## APZ42_020653, Ribosome biogenesis regulatory protein in Daphnia magna

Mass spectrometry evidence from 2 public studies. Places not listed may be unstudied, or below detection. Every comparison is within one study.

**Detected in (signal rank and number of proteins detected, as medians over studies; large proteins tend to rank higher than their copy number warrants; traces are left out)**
• gut  rank 1600 of 5000 (1 study)
• whole organism  rank 1300 of 2300 (1 study)
• whole body  rank 1900 of 4400 (1 study)